# Protein differences between squamous cell carcinoma and adenocarcinoma of the human lung [1-445 of 1337]

Resected human lung tumours, mostly early stage, were analysed by deep quantitative proteomics, and squamous cell carcinomas were compared with adenocarcinomas. These are the two commonest forms of non-small cell lung cancer. They differ in cell of origin and differentiation: squamous tumours resemble stratified epithelium, while adenocarcinomas keep features of the glandular and alveolar lining.

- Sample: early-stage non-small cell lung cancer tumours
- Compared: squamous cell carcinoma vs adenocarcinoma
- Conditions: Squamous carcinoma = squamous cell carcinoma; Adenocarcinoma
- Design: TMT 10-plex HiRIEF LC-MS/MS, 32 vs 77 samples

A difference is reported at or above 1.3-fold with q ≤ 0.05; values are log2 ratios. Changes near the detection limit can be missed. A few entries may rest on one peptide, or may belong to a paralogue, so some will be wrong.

Of 11563 proteins tested, 629 were higher and 708 lower in “Squamous carcinoma” than in “Adenocarcinoma”.

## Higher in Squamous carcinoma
gene	description	log2_fold_change	same_direction_in
DSG3	Desmoglein-3	+2.6	32/32
TRIM29	Tripartite motif-containing protein 29	+2.6	32/32
S100A2	Protein S100-A2	+2.5	31/32
SERPINB13	serpin family B member 13	+2.4	23/24
PKP1	Plakophilin-1	+2.4	31/32
VSNL1	Visinin-like protein 1	+2.2	32/32
NTRK2	BDNF/NT-3 growth factors receptor	+2.2	24/26
SERPINB13	Serpin B13	+2.2	31/32
CLCA2	Calcium-activated chloride channel regulator 2	+2.1	32/32
ANXA8	Annexin A8	+2.1	28/30
GBP6	Guanylate-binding protein 6	+2.0	31/32
CERS3	ceramide synthase 3	+2.0	23/24
SERPINB5	Serpin B5	+1.9	31/32
A2ML1	Alpha-2-macroglobulin-like protein 1	+1.9	28/32
CLCA4	Calcium-activated chloride channel regulator 4	+1.8	23/24
ANXA8L1	Annexin A8-like protein 1	+1.8	30/32
FAT2	Protocadherin Fat 2	+1.8	31/32
DST	Dystonin	+1.8	31/32
LYPD3	Ly6/PLAUR domain-containing protein 3	+1.8	29/32
GBP7	Guanylate-binding protein 7	+1.6	28/30
PCDH19	Protocadherin-19	+1.6	19/20
COL17A1	Collagen alpha-1(XVII) chain	+1.6	28/32
FST	Follistatin	+1.6	29/32
FAM83B	Protein FAM83B	+1.6	32/32
COL7A1	Collagen alpha-1(VII) chain	+1.6	31/32
CAPNS2	Calpain small subunit 2	+1.6	29/32
FOXE1	Forkhead box protein E1	+1.6	19/22
LGALS7	Galectin-7	+1.5	30/32
PTPRZ1	Receptor-type tyrosine-protein phosphatase zeta	+1.5	30/32
ARHGEF4	Rho guanine nucleotide exchange factor 4	+1.5	18/22
ACKR3	Atypical chemokine receptor 3	+1.5	28/30
NECTIN1	Nectin-1	+1.4	32/32
PCYT1B	Choline-phosphate cytidylyltransferase B	+1.4	21/22
ADH7	alcohol dehydrogenase 7 (class IV), mu or sigma polypeptide	+1.4	29/32
IRF6	Interferon regulatory factor 6	+1.4	30/32
MAGEA4	Melanoma-associated antigen 4	+1.3	27/32
CLDN1	Claudin-1	+1.3	29/32
ULBP2	UL16-binding protein 2	+1.3	30/32
NRG1	Pro-neuregulin-1, membrane-bound isoform	+1.3	15/16
ABCC5	ATP-binding cassette sub-family C member 5	+1.3	29/32
DPF1	Zinc finger protein neuro-d4	+1.3	18/20
SOX2	Transcription factor SOX-2	+1.3	28/32
IL1RN	Interleukin-1 receptor antagonist protein	+1.3	26/32
MMP3	Stromelysin-1	+1.3	25/30
PRAME	preferentially expressed antigen in melanoma	+1.3	24/32
TNS4	Tensin-4	+1.2	31/32
NUDT11	Diphosphoinositol polyphosphate phosphohydrolase 3-beta	+1.2	16/18
UNG	Uracil-DNA glycosylase	+1.2	26/30
JAG1	Protein jagged-1	+1.2	32/32
MMP10	Stromelysin-2	+1.2	29/32
TMEM40	Transmembrane protein 40	+1.2	30/32
KLRG2	Killer cell lectin-like receptor subfamily G member 2	+1.2	25/32
PPP1R14C	Protein phosphatase 1 regulatory subunit 14C	+1.2	28/32
RAPGEFL1	Rap guanine nucleotide exchange factor like 1	+1.2	21/22
CD44	CD44 antigen	+1.2	24/25
GJA1	Gap junction alpha-1 protein	+1.2	30/32
GPC1	Glypican-1	+1.2	28/32
FAM83F	Protein FAM83F	+1.2	29/32
GSDMC	gasdermin C	+1.2	26/32
MAGEA9	Melanoma-associated antigen 9	+1.2	25/32
DSP	Desmoplakin	+1.1	29/32
EDARADD	EDAR associated death domain	+1.1	28/32
LRATD1	Protein LRATD1	+1.1	27/32
HMGA2	High mobility group protein HMGI-C	+1.1	24/32
KCTD15	BTB/POZ domain-containing protein KCTD15	+1.1	30/32
VANGL2	Vang-like protein 2	+1.1	31/32
FGFBP1	Fibroblast growth factor-binding protein 1	+1.1	26/32
ABTB3	Ankyrin repeat- and BTB/POZ domain-containing protein 3	+1.1	16/18
RNF168	E3 ubiquitin-protein ligase RNF168	+1.1	32/32
DUSP9	Dual specificity protein phosphatase 9	+1.1	20/20
SERPINB2	Plasminogen activator inhibitor 2	+1.1	28/32
TMPRSS11D	Transmembrane protease serine 11D	+1.1	26/30
DSC2	Desmocollin-2	+1.1	29/32
CTSV	Cathepsin L2	+1.1	29/30
UPK1B	uroplakin 1B	+1.1	24/28
SLC2A1	Solute carrier family 2, facilitated glucose transporter member 1	+1.1	29/32
PLCH2	1-phosphatidylinositol 4,5-bisphosphate phosphodiesterase eta-2	+1.1	29/30
PEDS1	Plasmanylethanolamine desaturase 1	+1.1	31/32
PADI3	Protein-arginine deiminase type-3	+1.1	15/20
SLC16A1	Monocarboxylate transporter 1	+1.0	32/32
SLC4A11	solute carrier family 4 member 11	+1.0	14/16
TFAP2C	Transcription factor AP-2 gamma	+1.0	29/32
ITGA6	integrin subunit alpha 6	+1.0	26/28
IGF2BP2	Insulin-like growth factor 2 mRNA-binding protein 2	+1.0	29/32
FGFR3	Fibroblast growth factor receptor 3	+1.0	18/22
SNAI2	Zinc finger protein SNAI2	+1.0	26/28
DUSP14	Dual specificity protein phosphatase 14	+1.0	28/32
COL4A6	collagen type IV alpha 6 chain	+1.0	19/20
SKA3	Spindle and kinetochore-associated protein 3	+1.0	26/32
OIP5	Protein Mis18-beta	+1.0	13/16
TFAP2A	transcription factor AP-2 alpha	+1.0	22/26
UPK3BL1	Uroplakin-3b-like protein 1	+1.0	26/30
SLC1A4	Neutral amino acid transporter A	+1.0	30/32
ITGB8	Integrin beta-8	+1.0	29/32
CELSR2	Cadherin EGF LAG seven-pass G-type receptor 2	+1.0	31/32
MARK1	microtubule affinity regulating kinase 1	+1.0	31/32
PARD6G	Partitioning defective 6 homolog gamma	+1.0	31/32
MYC	Myc proto-oncogene protein	+1.0	22/26
IVL	Involucrin	+1.0	24/30
DQX1	ATP-dependent RNA helicase homolog DQX1	+1.0	13/16
FERMT1	Fermitin family homolog 1	+0.9	28/32
SLC1A3	solute carrier family 1 member 3	+0.9	29/32
FANCE	Fanconi anemia group E protein	+0.9	25/28
WNK2	WNK lysine deficient protein kinase 2	+0.9	24/32
JUP	Junction plakoglobin	+0.9	30/32
ITGB4	Integrin beta-4	+0.9	28/32
RARG	Retinoic acid receptor gamma	+0.9	29/30
SKP2	S-phase kinase-associated protein 2	+0.9	23/26
XXYLT1	Xyloside xylosyltransferase 1	+0.9	32/32
SLC38A2	Sodium-coupled neutral amino acid symporter 2	+0.9	31/32
CD109	CD109 antigen	+0.9	28/32
GDA	Guanine deaminase	+0.9	24/32
SKA1	SKA complex subunit 1	+0.9	25/32
SEMA3F	semaphorin 3F	+0.9	23/24
FBXO27	F-box only protein 27	+0.9	27/30
ZC3H8	zinc finger CCCH-type containing 8	+0.9	28/32
WNT5A	Protein Wnt-5a	+0.9	30/32
DENND2C	DENN domain-containing protein 2C	+0.9	16/16
NDUFA4L2	NADH dehydrogenase [ubiquinone] 1 alpha subcomplex subunit 4-like 2	+0.9	26/32
HSPA4L	Heat shock 70 kDa protein 4L	+0.9	28/32
OTX1	Homeobox protein OTX1	+0.9	25/32
CD177	CD177 molecule	+0.9	23/30
NFE2L1	nuclear factor, erythroid 2 like 1	+0.8	15/16
SFN	14-3-3 protein sigma	+0.8	26/32
FOXM1	Forkhead box protein M1	+0.8	24/28
TFRC	Transferrin receptor protein 1	+0.8	26/32
TP73	tumor protein p73	+0.8	30/32
DIPK2A	Divergent protein kinase domain 2A	+0.8	30/32
HASPIN	Serine/threonine-protein kinase haspin	+0.8	25/32
CPA4	Carboxypeptidase A4	+0.8	20/28
LAMA1	Laminin subunit alpha-1	+0.8	27/32
EPHA7	Ephrin type-A receptor 7	+0.8	24/30
SLC38A1	Sodium-coupled neutral amino acid symporter 1	+0.8	30/32
HCAR3	Hydroxycarboxylic acid receptor 3	+0.8	29/32
CDT1	DNA replication factor Cdt1	+0.8	24/30
HMGCS1	Hydroxymethylglutaryl-CoA synthase, cytoplasmic	+0.8	28/32
CDC45	Cell division control protein 45 homolog	+0.8	27/32
FSCN1	Fascin	+0.8	30/32
PSAT1	Phosphoserine aminotransferase	+0.8	29/32
CDC20	Cell division cycle protein 20 homolog	+0.8	26/32
PTN	Pleiotrophin	+0.8	19/24
SOX21	Transcription factor SOX-21	+0.8	21/26
MCM2	DNA replication licensing factor MCM2	+0.8	26/32
AEBP2	Zinc finger protein AEBP2	+0.8	26/28
HELLS	Lymphoid-specific helicase	+0.8	29/32
ECT2	Protein ECT2	+0.8	27/32
NCAPG	Condensin complex subunit 3	+0.8	27/32
AP1S2	adaptor related protein complex 1 sigma 2 subunit	+0.8	19/20
CYP2S1	Cytochrome P450 2S1	+0.8	25/32
TIPIN	TIMELESS-interacting protein	+0.8	27/32
HOXB7	Homeobox protein Hox-B7	+0.8	17/20
CENPI	Centromere protein I	+0.8	26/32
SFRP2	Secreted frizzled-related protein 2	+0.8	25/32
MT2A	Metallothionein-2	+0.8	26/32
BIRC5	Baculoviral IAP repeat-containing protein 5	+0.8	24/32
RAB3B	Ras-related protein Rab-3B	+0.8	24/32
SCD5	Stearoyl-CoA desaturase 5	+0.8	29/32
CENPL	Centromere protein L	+0.7	27/31
ITGB3BP	Centromere protein R	+0.7	22/24
TIMELESS	Protein timeless homolog	+0.7	27/32
ST6GALNAC2	Alpha-N-acetylgalactosaminide alpha-2,6-sialyltransferase 2	+0.7	29/32
CDK2AP1	Cyclin-dependent kinase 2-associated protein 1	+0.7	29/32
NCAPH	non-SMC condensin I complex subunit H	+0.7	27/32
SMC2	Structural maintenance of chromosomes protein 2	+0.7	28/32
DEPDC1B	DEP domain-containing protein 1B	+0.7	22/28
NDRG4	Protein NDRG4	+0.7	23/27
UGT1A7	UDP-glucuronosyltransferase 1A7	+0.7	23/26
KNL1	Outer kinetochore KNL1 complex subunit KNL1	+0.7	26/32
MCM7	DNA replication licensing factor MCM7	+0.7	26/32
MSI1	RNA-binding protein Musashi homolog 1	+0.7	25/32
DBF4	Protein DBF4 homolog A	+0.7	21/26
PHGDH	phosphoglycerate dehydrogenase	+0.7	28/32
KIF18B	Kinesin-like protein KIF18B	+0.7	23/30
TRIP13	Pachytene checkpoint protein 2 homolog	+0.7	25/32
MCM6	DNA replication licensing factor MCM6	+0.7	26/32
EYA2	EYA transcriptional coactivator and phosphatase 2	+0.7	30/32
AURKB	aurora kinase B	+0.7	25/32
STARD5	StAR-related lipid transfer protein 5	+0.7	28/32
SOX9	Transcription factor SOX-9	+0.7	17/20
LAMC2	Laminin subunit gamma-2	+0.7	23/32
GINS1	DNA replication complex GINS protein PSF1	+0.7	27/32
SMC4	Structural maintenance of chromosomes protein 4	+0.7	26/32
TNFAIP6	Tumor necrosis factor-inducible gene 6 protein	+0.7	25/32
MCM3	minichromosome maintenance complex component 3	+0.7	26/32
KIF18A	Kinesin-like protein KIF18A	+0.7	24/32
OLFML2A	Olfactomedin-like protein 2A	+0.7	26/32
PGAP4	GPI-N-acetylgalactosamine transferase PGAP4	+0.7	24/26
NCAPD2	Condensin complex subunit 1	+0.7	28/32
SULF2	Extracellular sulfatase Sulf-2	+0.7	28/32
CENPU	Centromere protein U	+0.7	27/32
KLC3	Kinesin light chain 3	+0.7	25/32
FANCB	Fanconi anemia group B protein	+0.7	18/22
TTK	Dual specificity protein kinase TTK	+0.7	28/32
RBP1	Retinol-binding protein 1	+0.7	29/32
TMTC3	Protein O-mannosyl-transferase TMTC3	+0.7	31/32
CHAF1A	Chromatin assembly factor 1 subunit A	+0.7	26/32
FANCI	Fanconi anemia group I protein	+0.7	27/32
TNFRSF18	Tumor necrosis factor receptor superfamily member 18	+0.7	21/28
TBX3	T-box transcription factor TBX3	+0.7	28/32
ZBTB7C	Zinc finger and BTB domain-containing protein 7C	+0.7	15/18
DNMT3A	DNA (cytosine-5)-methyltransferase 3A	+0.7	30/32
SLC1A5	Neutral amino acid transporter B(0)	+0.7	27/32
IGF1R	insulin like growth factor 1 receptor	+0.7	31/32
EWSR1	EWS RNA binding protein 1	+0.7	26/32
LEF1	Lymphoid enhancer-binding factor 1	+0.7	28/32
DTL	denticleless E3 ubiquitin protein ligase homolog	+0.7	27/32
NTN1	Netrin-1	+0.7	30/32
DLL1	Delta-like protein 1	+0.7	20/24
MCM4	DNA replication licensing factor MCM4	+0.7	26/32
MSH6	DNA mismatch repair protein Msh6	+0.7	27/32
CDC7	Cell division cycle 7-related protein kinase	+0.7	24/32
TACSTD2	Tumor-associated calcium signal transducer 2	+0.7	25/32
ACAP2	Arf-GAP with coiled-coil, ANK repeat and PH domain-containing protein 2	+0.7	30/32
BUB1B	Mitotic checkpoint serine/threonine-protein kinase BUB1 beta	+0.7	24/32
PLCB4	phospholipase C beta 4	+0.7	15/16
POU2F2	POU domain, class 2, transcription factor 2	+0.7	18/24
NDC80	Kinetochore protein NDC80 homolog	+0.7	25/32
KLF5	Krueppel-like factor 5	+0.7	25/32
E2F6	Transcription factor E2F6	+0.7	28/32
KIF11	Kinesin-like protein KIF11	+0.7	25/32
JARID2	Protein Jumonji	+0.7	29/32
FANCD2	Fanconi anemia complementation group D2	+0.7	28/32
TCF4	transcription factor 4	+0.7	19/22

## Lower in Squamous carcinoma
gene	name	log2_fold_change	same_direction_in
SLC34A2	Sodium-dependent phosphate transport protein 2B	-1.8	32/32
PPP1R14D	Protein phosphatase 1 regulatory subunit 14D	-1.7	23/24
SMIM22	Small integral membrane protein 22	-1.5	32/32
SLC16A4	Monocarboxylate transporter 5	-1.5	27/28
SLC44A4	Choline transporter-like protein 4	-1.5	32/32
DPYSL2	dihydropyrimidinase like 2	-1.4	32/32
NAPSA	Napsin-A	-1.4	32/32
GJB1	Gap junction beta-1 protein	-1.3	29/30
MUC3A	Mucin-3A	-1.3	16/16
GPR39	G-protein coupled receptor 39	-1.3	31/32
NKX2-1	Homeobox protein Nkx-2.1	-1.3	31/32
TMEM45B	Transmembrane protein 45B	-1.3	30/32
HKDC1	Hexokinase HKDC1	-1.3	32/32
KCNK5	Potassium channel subfamily K member 5	-1.3	30/30
ACSL5	Long-chain-fatty-acid--CoA ligase 5	-1.3	32/32
AGR2	Anterior gradient protein 2 homolog	-1.3	32/32
WFDC2	WAP four-disulfide core domain protein 2	-1.3	20/21
VSTM2L	V-set and transmembrane domain-containing protein 2-like protein	-1.2	32/32
PLA2G12B	Group XIIB secretory phospholipase A2-like protein	-1.2	29/32
PALM3	Paralemmin-3	-1.2	32/32
MUC5B	Mucin-5B	-1.2	31/32
ADGRD1	Adhesion G-protein coupled receptor D1	-1.2	15/16
PIGR	Polymeric immunoglobulin receptor	-1.2	32/32
FLNB	Filamin-B	-1.2	31/32
B3GNT6	Acetylgalactosaminyl-O-glycosyl-glycoprotein beta-1,3-N-acetylglucosaminyltransferase	-1.1	30/32
ABCC3	ATP-binding cassette sub-family C member 3	-1.1	30/32
MAGIX	PDZ domain-containing protein MAGIX	-1.1	30/30
PLEKHA6	pleckstrin homology domain containing A6	-1.1	31/32
UNC5CL	UNC5C-like protein	-1.1	21/22
TSPAN8	Tetraspanin-8	-1.1	31/32
FMO5	Flavin-containing monooxygenase 5	-1.1	31/32
KRT7	Keratin, type II cytoskeletal 7	-1.1	30/32
FOLR1	Folate receptor alpha	-1.1	31/32
CRYM	Ketimine reductase mu-crystallin	-1.1	30/32
TOX3	TOX high mobility group box family member 3	-1.1	23/24
GPRC5C	G-protein coupled receptor family C group 5 member C	-1.1	31/32
STEAP4	STEAP4 metalloreductase	-1.1	32/32
GLB1L2	galactosidase beta 1 like 2	-1.0	31/32
C16orf89	UPF0764 protein C16orf89	-1.0	32/32
ALPK3	Alpha-protein kinase 3	-1.0	30/30
RASEF	Ras and EF-hand domain-containing protein	-1.0	32/32
CEACAM6	Cell adhesion molecule CEACAM6	-1.0	32/32
IYD	Iodotyrosine deiodinase 1	-1.0	31/32
SARG	Specifically androgen-regulated gene protein	-1.0	31/32
ARHGEF38	Rho guanine nucleotide exchange factor 38	-1.0	32/32
HGD	Homogentisate 1,2-dioxygenase	-1.0	32/32
SFTPB	Pulmonary surfactant-associated protein B	-1.0	31/32
SYTL2	synaptotagmin like 2	-1.0	31/32
RAB17	Ras-related protein Rab-17	-1.0	32/32
CLIC6	Chloride intracellular channel protein 6	-1.0	31/32
BCL2L15	Bcl-2-like protein 15	-1.0	31/32
HHIPL2	HHIP-like protein 2	-1.0	15/16
ST6GALNAC1	Alpha-N-acetylgalactosaminide alpha-2,6-sialyltransferase 1	-1.0	29/32
DPP4	Dipeptidyl peptidase 4	-1.0	32/32
HPGD	15-hydroxyprostaglandin dehydrogenase [NAD(+)]	-1.0	30/32
TTC39A	tetratricopeptide repeat domain 39A	-1.0	31/32
ATP11A	Phospholipid-transporting ATPase IH	-1.0	32/32
HNF1A	HNF1 homeobox A	-1.0	17/18
RPH3AL	rabphilin 3A like (without C2 domains)	-0.9	30/30
FBP1	Fructose-1,6-bisphosphatase 1	-0.9	31/32
DDAH1	N(G),N(G)-dimethylarginine dimethylaminohydrolase 1	-0.9	31/32
LRRN4	Leucine-rich repeat neuronal protein 4	-0.9	31/32
SULT1C2	Sulfotransferase 1C2	-0.9	31/32
IL37	Interleukin-37	-0.9	23/24
LPIN2	Phosphatidate phosphatase LPIN2	-0.9	32/32
KRT18	Keratin, type I cytoskeletal 18	-0.9	31/32
SLC25A18	Mitochondrial glutamate carrier 2	-0.9	15/16
CLDN3	Claudin-3	-0.9	30/32
DNAJC12	DnaJ heat shock protein family (Hsp40) member C12	-0.9	30/32
AGR3	Anterior gradient protein 3	-0.9	28/32
SCEL	Sciellin	-0.9	27/32
TESC	Calcineurin B homologous protein 3	-0.9	31/32
HHLA2	HERV-H LTR-associating 2	-0.9	21/21
PON3	Serum paraoxonase/lactonase 3	-0.9	30/32
GKN2	Gastrokine-2	-0.9	20/24
PRDM16	Histone-lysine N-methyltransferase PRDM16	-0.9	22/22
ASB9	Ankyrin repeat and SOCS box protein 9	-0.9	22/24
ENPP5	Ectonucleotide pyrophosphatase/phosphodiesterase family member 5	-0.9	29/30
PPP1R9A	Neurabin-1	-0.9	31/32
FAM3B	Protein FAM3B	-0.9	28/32
FBP2	Fructose-1,6-bisphosphatase isozyme 2	-0.9	31/32
ST3GAL5	Lactosylceramide alpha-2,3-sialyltransferase	-0.9	32/32
ASAH1	N-acylsphingosine amidohydrolase 1	-0.9	31/32
SELENBP1	Methanethiol oxidase	-0.9	31/32
MUC13	Mucin-13	-0.9	27/32
TFPI2	Tissue factor pathway inhibitor 2	-0.9	28/32
GLS	Glutaminase kidney isoform, mitochondrial	-0.9	31/32
MACC1	Metastasis-associated in colon cancer protein 1	-0.9	29/32
EPDR1	Mammalian ependymin-related protein 1	-0.9	29/32
ACOX2	Peroxisomal acyl-coenzyme A oxidase 2	-0.9	30/32
SGMS2	Phosphatidylcholine:ceramide cholinephosphotransferase 2	-0.9	31/32
CXCL17	C-X-C motif chemokine 17	-0.9	30/32
LPCAT1	Lysophosphatidylcholine acyltransferase 1	-0.9	32/32
OCLN	Occludin	-0.8	32/32
GOLGA7B	golgin A7 family member B	-0.8	28/32
AHCYL2	adenosylhomocysteinase like 2	-0.8	26/28
PAEP	progestagen associated endometrial protein	-0.8	16/16
GOLM1	Golgi membrane protein 1	-0.8	32/32
CRACR2B	EF-hand calcium-binding domain-containing protein 4A	-0.8	32/32
ADGRF5	Adhesion G protein-coupled receptor F5	-0.8	30/32
BPNT1	3'(2'), 5'-bisphosphate nucleotidase 1	-0.8	31/32
PNMA2	Paraneoplastic antigen Ma2	-0.8	32/32
LIMCH1	LIM and calponin homology domains-containing protein 1	-0.8	25/26
SORBS2	Sorbin and SH3 domain-containing protein 2	-0.8	20/20
CIB1	Calcium and integrin-binding protein 1	-0.8	32/32
MSLN	Mesothelin	-0.8	28/32
CGN	Cingulin	-0.8	31/32
CA13	Carbonic anhydrase 13	-0.8	31/32
SLC43A3	Equilibrative nucleobase transporter 1	-0.8	31/32
RAB27B	Ras-related protein Rab-27B	-0.8	28/32
UBXN10	UBX domain-containing protein 10	-0.8	26/32
FMN1	Formin-1	-0.8	30/32
ACAD8	Isobutyryl-CoA dehydrogenase, mitochondrial	-0.8	31/32
ARSL	Arylsulfatase L	-0.8	31/32
ADH6	Alcohol dehydrogenase 6	-0.8	15/18
SLC39A4	solute carrier family 39 member 4	-0.8	32/32
SCIN	Scinderin	-0.8	30/32
VSIG2	V-set and immunoglobulin domain-containing protein 2	-0.8	20/22
TMEM92	Transmembrane protein 92	-0.8	27/27
TC2N	Tandem C2 domains nuclear protein	-0.8	32/32
ACSM3	acyl-CoA synthetase medium chain family member 3	-0.8	30/32
KLHDC7A	Kelch domain-containing protein 7A	-0.8	27/28
AMY1B	Alpha-amylase 1B	-0.8	28/32
ESYT3	Extended synaptotagmin-3	-0.8	26/30
TMC5	Transmembrane channel-like protein 5	-0.8	30/32
SDR16C5	Epidermal retinol dehydrogenase 2	-0.8	28/32
TMT1B	Thiol S-methyltransferase TMT1B	-0.8	31/32
RMDN2	Regulator of microtubule dynamics protein 2	-0.8	31/32
ICA1	Islet cell autoantigen 1	-0.8	29/32
NDNF	Protein NDNF	-0.8	30/32
PLAAT3	Phospholipase A and acyltransferase 3	-0.8	32/32
NOSTRIN	Nostrin	-0.8	27/32
STK32A	Serine/threonine-protein kinase 32A	-0.8	16/16
FNIP2	Folliculin-interacting protein 2	-0.8	29/30
INPP4B	Inositol polyphosphate 4-phosphatase type II	-0.8	31/32
COBL	Protein cordon-bleu	-0.8	29/32
CKMT2	Creatine kinase S-type, mitochondrial	-0.8	27/32
PBLD	Phenazine biosynthesis-like domain-containing protein	-0.8	31/32
SRCIN1	SRC kinase signaling inhibitor 1	-0.8	31/32
SNTB1	Beta-1-syntrophin	-0.8	31/32
CPM	Carboxypeptidase M	-0.8	32/32
ERN2	Serine/threonine-protein kinase/endoribonuclease IRE2	-0.8	30/30
BTC	Probetacellulin	-0.8	23/26
PLS1	Plastin-1	-0.8	30/32
TBC1D30	TBC1 domain family member 30	-0.7	31/32
TMC4	transmembrane channel like 4	-0.7	32/32
FUCA1	Tissue alpha-L-fucosidase	-0.7	31/32
DLG3	Disks large homolog 3	-0.7	11/13
CCL28	C-C motif chemokine ligand 28	-0.7	20/24
GSDMB	Gasdermin-B	-0.7	30/32
RAB19	Ras-related protein Rab-19	-0.7	30/32
CTSH	cathepsin H	-0.7	27/32
GNA14	Guanine nucleotide-binding protein subunit alpha-14	-0.7	31/32
PGC	Gastricsin	-0.7	27/32
KRT18	keratin 18	-0.7	26/30
MFSD2A	Sodium-dependent lysophosphatidylcholine symporter 1	-0.7	22/28
LY75-CD302	LY75-CD302 readthrough	-0.7	31/32
TMEM163	Transmembrane protein 163	-0.7	31/32
GPD1	Glycerol-3-phosphate dehydrogenase [NAD(+)], cytoplasmic	-0.7	29/32
SLC22A3	Solute carrier family 22 member 3	-0.7	19/24
MISP	Mitotic interactor and substrate of PLK1	-0.7	32/32
CHDH	Choline dehydrogenase, mitochondrial	-0.7	29/32
GPD1L	Glycerol-3-phosphate dehydrogenase 1-like protein	-0.7	30/32
MGST1	Microsomal glutathione S-transferase 1	-0.7	30/32
SCARA5	Scavenger receptor class A member 5	-0.7	23/28
SLC41A2	Solute carrier family 41 member 2	-0.7	20/22
ADGRF1	Adhesion G-protein coupled receptor F1	-0.7	29/32
HLA-DQB2	HLA class II histocompatibility antigen, DQ beta 2 chain	-0.7	28/32
REEP6	Receptor expression-enhancing protein 6	-0.7	29/32
SMPDL3B	Acid sphingomyelinase-like phosphodiesterase 3b	-0.7	30/32
GRB14	Growth factor receptor-bound protein 14	-0.7	29/32
BSPRY	B box and SPRY domain-containing protein	-0.7	30/32
ACE2	Angiotensin-converting enzyme 2	-0.7	27/30
MFSD4A	major facilitator superfamily domain containing 4A	-0.7	29/32
ACSF2	Medium-chain acyl-CoA ligase ACSF2, mitochondrial	-0.7	32/32
MUC1	mucin 1, cell surface associated	-0.7	28/32
ANXA9	Annexin A9	-0.7	27/32
FAM83E	Protein FAM83E	-0.7	22/29
ARR3	Arrestin-C	-0.7	31/32
FAAH	Fatty-acid amide hydrolase 1	-0.7	29/32
LIPH	Lipase member H	-0.7	30/32
XDH	Xanthine dehydrogenase/oxidase	-0.7	28/32
PDK4	[Pyruvate dehydrogenase (acetyl-transferring)] kinase isozyme 4, mitochondrial	-0.7	27/32
GALE	UDP-glucose 4-epimerase	-0.7	32/32
MPRIP	myosin phosphatase Rho interacting protein	-0.7	29/32
DUSP4	Dual specificity protein phosphatase 4	-0.7	23/26
RGN	Regucalcin	-0.7	26/32
PYCR1	Pyrroline-5-carboxylate reductase 1, mitochondrial	-0.7	32/32
DEPTOR	DEP domain-containing mTOR-interacting protein	-0.7	30/32
CAPN5	calpain 5	-0.7	30/32
MS4A15	membrane spanning 4-domains A15	-0.7	15/18
DCDC2	Doublecortin domain-containing protein 2	-0.7	22/24
C1orf210	Type III endosome membrane protein TEMP	-0.7	28/32
MTUS1	Microtubule-associated tumor suppressor 1	-0.7	29/32
CAPN9	calpain 9	-0.7	26/28
GALM	Galactose mutarotase	-0.7	32/32
OCIAD2	OCIA domain-containing protein 2	-0.7	28/32
KCTD14	BTB/POZ domain-containing protein KCTD14	-0.7	29/32
PARD6B	Partitioning defective 6 homolog beta	-0.7	30/32
ARRB1	Beta-arrestin-1	-0.7	29/32
TMPRSS2	Transmembrane protease serine 2	-0.7	29/32
AQP5	Aquaporin-5	-0.7	25/32
ATP6V0A4	V-type proton ATPase 116 kDa subunit a 4	-0.7	29/30
SFTPD	Pulmonary surfactant-associated protein D	-0.7	23/32
SIGIRR	Single Ig IL-1-related receptor	-0.7	32/32
SH3BGRL2	SH3 domain-binding glutamic acid-rich-like protein 2	-0.7	30/32
CLIC2	Chloride intracellular channel protein 2	-0.7	28/32
RHOU	Rho-related GTP-binding protein RhoU	-0.7	28/28
MYO5C	Unconventional myosin-Vc	-0.7	31/32
SGSM3	Small G protein signaling modulator 3	-0.7	30/32
GPRC5A	Retinoic acid-induced protein 3	-0.7	30/32
MISP3	MISP family member 3	-0.7	28/32
TJP3	Tight junction protein ZO-3	-0.7	31/32
MAB21L4	Protein mab-21-like 4	-0.7	28/32
CAPN8	Calpain-8	-0.7	27/30
CTSE	Cathepsin E	-0.7	25/32
TDRKH	tudor and KH domain containing	-0.7	32/32
RBM47	RNA-binding protein 47	-0.6	30/32
RAB11FIP4	Rab11 family-interacting protein 4	-0.6	31/32
PDZK1IP1	PDZK1-interacting protein 1	-0.6	24/32
ENPP3	Ectonucleotide pyrophosphatase/phosphodiesterase family member 3	-0.6	28/30
CRABP2	Cellular retinoic acid-binding protein 2	-0.6	28/32

The squamous side is marked by desmosomal and basal-epithelial proteins such as desmoglein-3, plakophilin-1, S100A2, TRIM29 and serpin B5. Adenocarcinoma retains the lung lineage factor NKX2-1 and napsin-A, both standard diagnostic markers, along with the alveolar phosphate transporter SLC34A2. Secretory proteins such as MUC5B, AGR2 and PIGR are also lower in squamous tumours.